Mus musculus Krueppel-like factor 12 (Klf12) [O35738]

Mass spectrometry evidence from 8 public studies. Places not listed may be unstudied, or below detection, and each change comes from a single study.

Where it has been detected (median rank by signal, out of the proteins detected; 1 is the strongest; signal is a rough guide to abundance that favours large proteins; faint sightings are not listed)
* retina — #3300 of 7700 (1 study)
* liver — #4100 of 6500 (2 studies, 2700 to 5500)
* microglia — #4300 of 7000 (1 study)
* hepatoma cells — #5900 of 8600 (1 study)

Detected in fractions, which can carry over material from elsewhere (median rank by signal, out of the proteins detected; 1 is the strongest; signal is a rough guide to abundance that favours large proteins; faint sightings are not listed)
* embryonic stem cells, chromatin — #2200 of 7900 (1 study)

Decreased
* 24 h 2D culture of primary hepatocytes vs whole liver [primary hepatocytes isolated from liver of adult male C57BL/6NTac mice and 2D-cultured vs liver of adult male C57BL/6NTac mice]: quantified only in Liver (n=8)

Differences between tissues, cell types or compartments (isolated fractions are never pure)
* nucleus vs whole cell input [mouse neural stem cells]: 1.6× higher (n=4)
* nucleus vs cytosol [mouse neural stem cells]: 3.9× higher (n=4)

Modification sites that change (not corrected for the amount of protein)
* S202 phosphorylation (O35738): 72 h of epiblast-like cell induction vs untreated [mouse embryonic stem cells (E14TG2a) differentiated towards epiblast-like cells]: 2.1× lower (n=4)